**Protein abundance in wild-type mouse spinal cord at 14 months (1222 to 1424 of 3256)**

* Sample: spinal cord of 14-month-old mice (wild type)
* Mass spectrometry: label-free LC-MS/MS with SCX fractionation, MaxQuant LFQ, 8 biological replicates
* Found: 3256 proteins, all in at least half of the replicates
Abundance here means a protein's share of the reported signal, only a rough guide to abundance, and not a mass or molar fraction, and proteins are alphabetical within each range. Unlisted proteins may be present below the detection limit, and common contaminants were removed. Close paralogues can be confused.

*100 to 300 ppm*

| Gene | Accession | Protein name |
| --- | --- | --- |
| Faim2 | Q8K097 | Protein lifeguard 2 |
| Fdps | Q920E5 | Farnesyl pyrophosphate synthase |
| Golga3 | P55937 | Golgin subfamily A member 3 |
| Hacd3 | Q8K2C9 | Very-long-chain (3R)-3-hydroxyacyl-CoA dehydratase 3 |
| Hebp2 | Q9WU63 | Heme-binding protein 2 |
| Hpcal1 | P62748 | Hippocalcin-like protein 1 |
| Iscu | Q9D7P6 | Iron-sulfur cluster assembly enzyme ISCU |
| Llgl1 | Q80Y17 | Lethal(2) giant larvae protein homolog 1 |
| Lypla1 | P97823 | Acyl-protein thioesterase 1 |
| Me3 | Q8BMF3 | NADP-dependent malic enzyme, mitochondrial |
| Myo18a | Q9JMH9 | Unconventional myosin-XVIIIa |
| Nudt3 | A0A3B2W864 |  |
| Ppil1 | Q9D0W5 | Peptidyl-prolyl cis-trans isomerase-like 1 |
| Rps15 | P62843 | Small ribosomal subunit protein uS19 |
| Txnrd1 | Q9JMH6 | Thioredoxin reductase 1, cytoplasmic |

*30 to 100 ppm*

| Gene name | Accession | Protein name |
| --- | --- | --- |
| Aamdc | Q8R0P4 | Mth938 domain-containing protein |
| Acaa1a | Q921H8 | 3-ketoacyl-CoA thiolase A, peroxisomal |
| Acad9 | Q8JZN5 | Complex I assembly factor ACAD9, mitochondrial |
| Acot1 | O55137 | Acyl-coenzyme A thioesterase 1 |
| Acot9 | Q9R0X4 | Acyl-coenzyme A thioesterase 9, mitochondrial |
| Acp1 | Q9D358 | Low molecular weight phosphotyrosine protein phosphatase |
| Acy3 | Q91XE4 | N-acyl-aromatic-L-amino acid amidohydrolase (carboxylate-forming) |
| Adam22 | Q9R1V6 | Disintegrin and metalloproteinase domain-containing protein 22 |
| Adissp | Q9D1K7 | Adipose-secreted signaling protein |
| Aip | O08915 | AH receptor-interacting protein |
| Ak4 | Q9WUR9 | Adenylate kinase 4, mitochondrial |
| Anp32a | O35381 | Acidic leucine-rich nuclear phosphoprotein 32 family member A |
| Apool | Q78IK4 | MICOS complex subunit Mic27 |
| Appl1 | Q8K3H0 | DCC-interacting protein 13-alpha |
| Arpc5l | Q9D898 | Actin-related protein 2/3 complex subunit 5-like protein |
| Arpp19 | P56212 | cAMP-regulated phosphoprotein 19 |
| Asah1 | Q9WV54 | Acid ceramidase |
| Atxn10 | P28658 | Ataxin-10 |
| Avil | O88398 | Advillin |
| Banf1 | O54962 | Barrier-to-autointegration factor |
| Bpgm | P15327 | Bisphosphoglycerate mutase |
| Brsk1 | Q5RJI5 | Serine/threonine-protein kinase BRSK1 |
| Ca1 | P13634 | Carbonic anhydrase 1 |
| Ca14 | Q9WVT6 | Carbonic anhydrase 14 |
| Camk1d | Q8BW96 | Calcium/calmodulin-dependent protein kinase type 1D |
| Camkv | Q3UHL1 | CaM kinase-like vesicle-associated protein |
| Capn1 | O35350 | Calpain-1 catalytic subunit |
| Cask | O70589 | Peripheral plasma membrane protein CASK |
| Cda | P56389 | Cytidine deaminase |
| Cdc42 | P60766 | Cell division control protein 42 homolog |
| Cdc42ep1 | Q91W92 | Cdc42 effector protein 1 |
| Cdh13 | Q9WTR5 | Cadherin-13 |
| Clint1 | Q99KN9 | Clathrin interactor 1 |
| Clpp | O88696 | ATP-dependent Clp protease proteolytic subunit, mitochondrial |
| Cntnap1 | O54991 | Contactin-associated protein 1 |
| Col4a2 | P08122 | Collagen alpha-2(IV) chain |
| Col6a1 | Q04857 | Collagen alpha-1(VI) chain |
| Copa | Q8CIE6 | Coatomer subunit alpha |
| Copz1 | P61924 | Coatomer subunit zeta-1 |
| Cotl1 | Q9CQI6 | Coactosin-like protein |
| Csde1 | Q91W50 | Cold shock domain-containing protein E1 |
| Csk | P41241 | Tyrosine-protein kinase CSK |
| Csnk2b | P67871 | Casein kinase II subunit beta |
| Cstf2 | Q8BIQ5 | Cleavage stimulation factor subunit 2 |
| Ctnna2 | E0CXB9 | Catenin alpha-2 |
| Ctnnd2 | O35927 | Catenin delta-2 |
| Cuta | Q9CQ89 | Protein CutA |
| Dcps | Q9DAR7 | m7GpppX diphosphatase |
| Ddb1 | Q3U1J4 | DNA damage-binding protein 1 |
| Ddx17 | Q501J6 | Probable ATP-dependent RNA helicase DDX17 |
| Ddx5 | Q61656 | Probable ATP-dependent RNA helicase DDX5 |
| Dip2b | Q3UH60 | Disco-interacting protein 2 homolog B |
| Diras2 | Q5PR73 | GTP-binding protein Di-Ras2 |
| Dlg1 | Q811D0 | Disks large homolog 1 |
| Dpy30 | Q99LT0 | Protein dpy-30 homolog |
| Dusp15 | Q8R4V2 | Dual specificity protein phosphatase 15 |
| Eea1 | Q8BL66 | Early endosome antigen 1 |
| Efnb3 | O35393 | Ephrin-B3 |
| Eif2a | Q8BJW6 | Eukaryotic translation initiation factor 2A |
| Eif3j1 | Q3UGC7 | Eukaryotic translation initiation factor 3 subunit J-A |
| Elavl2 | Q60899 | ELAV-like protein 2 |
| Eml1 | D3Z4J9 | Echinoderm microtubule associated protein like 1 |
| Eps15l1 | Q60902 | Epidermal growth factor receptor substrate 15-like 1 |
| Erh | P84089 | Enhancer of rudimentary homolog |
| Erlin2 | Q8BFZ9 | Erlin-2 |
| Erp44 | Q9D1Q6 | Endoplasmic reticulum resident protein 44 |
| Fam136a | Q9CR98 | Protein FAM136A |
| Fkbp3 | Q62446 | Peptidyl-prolyl cis-trans isomerase FKBP3 |
| Flna | Q8BTM8 | Filamin-A |
| Flnc | Q8VHX6 | Filamin-C |
| Fnbp1 | Q80TY0 | Formin-binding protein 1 |
| Ftl1 | P29391 | Ferritin light chain 1 |
| Fxr2 | Q9WVR4 | RNA-binding protein FXR2 |
| G3bp2 | P97379 | Ras GTPase-activating protein-binding protein 2 |
| Gc | P21614 | Vitamin D-binding protein |
| Gps1 | Q99LD4 | COP9 signalosome complex subunit 1 |
| Grb2 | Q60631 | Growth factor receptor-bound protein 2 |
| Gstm5 | P48774 | Glutathione S-transferase Mu 5 |
| Gstm7 | Q80W21 | Glutathione S-transferase Mu 7 |
| Hapln4 | Q80WM4 | Hyaluronan and proteoglycan link protein 4 |
| Hdlbp | Q8VDJ3 | Vigilin |
| Hgs | Q99LI8 | Hepatocyte growth factor-regulated tyrosine kinase substrate |
| Hmox2 | O70252 | Heme oxygenase 2 |
| Hpx | Q91X72 | Hemopexin |
| Hsd17b8 | P50171 | (3R)-3-hydroxyacyl-CoA dehydrogenase |
| Hspa12b | Q9CZJ2 | Heat shock 70 kDa protein 12B |
| Hspa1a/Hspa1b | Q61696 | Heat shock 70 kDa protein 1A |
| Hspa2 | P17156 | Heat shock-related 70 kDa protein 2 |
| Iars1 | Q8BU30 | Isoleucine--tRNA ligase, cytoplasmic |
| Idi1 | P58044 | Isopentenyl-diphosphate Delta-isomerase 1 |
| Ighg3 | P03987 | Ig gamma-3 chain C region |
| Iqsec3 | Q3TES0 | IQ motif and SEC7 domain-containing protein 3 |
| Isoc2a | P85094 | Isochorismatase domain-containing protein 2A |
| Itpa | Q9D892 | Inosine triphosphate pyrophosphatase |
| Ktn1 | Q61595 | Kinectin |
| Lrpprc | Q6PB66 | Leucine-rich PPR motif-containing protein, mitochondrial |
| Luzp1 | Q8R4U7 | Leucine zipper protein 1 |
| Map7d1 | A2AJI0 | MAP7 domain-containing protein 1 |
| Mapk8ip3 | Q9ESN9 | C-Jun-amino-terminal kinase-interacting protein 3 |
| Mccc2 | Q3ULD5 | Methylcrotonoyl-CoA carboxylase beta chain, mitochondrial |
| Mecr | Q9DCS3 | Enoyl-[acyl-carrier-protein] reductase, mitochondrial |
| Micall1 | Q8BGT6 | MICAL-like protein 1 |
| Mpi | Q924M7 | Mannose-6-phosphate isomerase |
| Mpp1 | P70290 | 55 kDa erythrocyte membrane protein |
| Mrpl12 | Q9DB15 | Large ribosomal subunit protein bL12m |
| Mrrf | Q9D6S7 | Ribosome-recycling factor, mitochondrial |
| Naca | P70670 | Nascent polypeptide-associated complex subunit alpha, muscle-specific form |
| Naxd | Q9CZ42 | ATP-dependent (S)-NAD(P)H-hydrate dehydratase |
| Nceh1 | Q8BLF1 | Neutral cholesterol ester hydrolase 1 |
| Ndufaf2 | Q59J78 | NADH dehydrogenase [ubiquinone] 1 alpha subcomplex assembly factor 2 |
| Nmral1 | Q8K2T1 | NmrA-like family domain-containing protein 1 |
| Nmt1 | O70310 | Glycylpeptide N-tetradecanoyltransferase 1 |
| Nqo1 | Q64669 | NAD(P)H dehydrogenase [quinone] 1 |
| Nudcd3 | Q8R1N4 | NudC domain-containing protein 3 |
| Osbpl1a | Q91XL9 | Oxysterol-binding protein-related protein 1 |
| Ostf1 | Q62422 | Osteoclast-stimulating factor 1 |
| Pacs1 | Q8K212 | Phosphofurin acidic cluster sorting protein 1 |
| Pclo | Q9QYX7 | Protein piccolo |
| Pcyox1 | Q9CQF9 | Prenylcysteine oxidase 1 |
| Pdcd6 | P12815 | Programmed cell death protein 6 |
| Pepd | Q11136 | Xaa-Pro dipeptidase |
| Pfdn2 | O70591 | Prefoldin subunit 2 |
| Pfkl | P12382 | ATP-dependent 6-phosphofructokinase, liver type |
| Pgm2l1 | Q8CAA7 | Glucose 1,6-bisphosphate synthase |
| Picalm | Q7M6Y3 | Phosphatidylinositol-binding clathrin assembly protein |
| Pin4 | Q9CWW6 | Peptidyl-prolyl cis-trans isomerase NIMA-interacting 4 |
| Pip4k2b | Q80XI4 | Phosphatidylinositol 5-phosphate 4-kinase type-2 beta |
| Pithd1 | Q8BWR2 | PITH domain-containing protein 1 |
| Plcb1 | Q9Z1B3 | 1-phosphatidylinositol 4,5-bisphosphate phosphodiesterase beta-1 |
| Pmp2 | P24526 | Myelin P2 protein |
| Ppm1h | Q3UYC0 | Protein phosphatase 1H |
| Ppt1 | O88531 | Palmitoyl-protein thioesterase 1 |
| Prepl | Q8C167 | Prolyl endopeptidase-like |
| Prune2 | Q52KR3 | Protein prune homolog 2 |
| Psip1 | Q99JF8 | PC4 and SFRS1-interacting protein |
| Psmd3 | P14685 | 26S proteasome non-ATPase regulatory subunit 3 |
| Psmd4 | O35226 | 26S proteasome non-ATPase regulatory subunit 4 |
| Psmd9 | Q9CR00 | 26S proteasome non-ATPase regulatory subunit 9 |
| Ptgr2 | Q8VDQ1 | Prostaglandin reductase 2 |
| Ptprd | Q64487 | Receptor-type tyrosine-protein phosphatase delta |
| Purb | O35295 | Transcriptional regulator protein Pur-beta |
| Qki | Q9QYS9 | KH domain-containing RNA-binding protein QKI |
| Rab11fip5 | Q8R361 | Rab11 family-interacting protein 5 |
| Rab35 | Q6PHN9 | Ras-related protein Rab-35 |
| Rap2a | Q80ZJ1 | Ras-related protein Rap-2a |
| Rars1 | Q9D0I9 | Arginine--tRNA ligase, cytoplasmic |
| Rbm8a | Q9CWZ3 | RNA-binding protein 8A |
| Reep2 | Q8VCD6 | Receptor expression-enhancing protein 2 |
| Rexo2 | Q9D8S4 | Oligoribonuclease, mitochondrial |
| Rpl24 | Q8BP67 | Large ribosomal subunit protein eL24 |
| Rpl27 | P61358 | Large ribosomal subunit protein eL27 |
| Rpn1 | Q91YQ5 | Dolichyl-diphosphooligosaccharide--protein glycosyltransferase subunit 1 |
| Rpn2 | Q9DBG6 | Dolichyl-diphosphooligosaccharide--protein glycosyltransferase subunit 2 |
| Rps11 | P62281 | Small ribosomal subunit protein uS17 |
| Rps15a | P62245 | Small ribosomal subunit protein uS8 |
| Rps26 | P62855 | Small ribosomal subunit protein eS26 |
| Rps5 | P97461 | Small ribosomal subunit protein uS7 |
| Rps9 | Q6ZWN5 | Small ribosomal subunit protein uS4 |
| RTRAF | Q9CQE8 | RNA transcription, translation and transport factor protein |
| Sacs | Q9JLC8 | Sacsin |
| Samm50 | Q8BGH2 | Sorting and assembly machinery component 50 homolog |
| Snph | Q80U23 | Syntaphilin |
| Snu13 | Q9D0T1 | NHP2-like protein 1 |
| Snx5 | Q9D8U8 | Sorting nexin-5 |
| Snx6 | Q6P8X1 | Sorting nexin-6 |
| Spart | Q8R1X6 | Spartin |
| Srm | Q64674 | Spermidine synthase |
| Stk24 | Q99KH8 | Serine/threonine-protein kinase 24 |
| Stoml2 | Q99JB2 | Stomatin-like protein 2, mitochondrial |
| Suclg2 | Q9Z2I8 | Succinate--CoA ligase [GDP-forming] subunit beta, mitochondrial |
| Sv2b | Q8BG39 | Synaptic vesicle glycoprotein 2B |
| Syap1 | Q9D5V6 | Synapse-associated protein 1 |
| Syn3 | Q8JZP2 | Synapsin-3 |
| Tmpo | Q61029 | Lamina-associated polypeptide 2, isoforms beta/delta/epsilon/gamma |
| Tmsb15b1 | A2AF33 | Thymosin beta |
| Tpd52l2 | Q8BKP1 | Tumor protein D52-like 2 |
| Tpm3-rs7 | D3Z2H9 | Tropomyosin 3, related sequence 7 |
| Trim28 | Q62318 | Transcription intermediary factor 1-beta |
| Txndc17 | Q9CQM5 | Thioredoxin domain-containing protein 17 |
| Uba2 | Q9Z1F9 | SUMO-activating enzyme subunit 2 |
| Uba5 | Q8VE47 | Ubiquitin-like modifier-activating enzyme 5 |
| Ubl4a | P21126 | Ubiquitin-like protein 4A |
| Ubr4 | A2AN08 | E3 ubiquitin-protein ligase UBR4 |
| Uqcr10 | Q8R1I1 | Cytochrome b-c1 complex subunit 9 |
| Usp9x | P70398 | Ubiquitin carboxyl-terminal hydrolase 9X |
| Vbp1 | P61759 | Prefoldin subunit 3 |
| Vtn | P29788 | Vitronectin |
| Wdr37 | Q8CBE3 | WD repeat-containing protein 37 |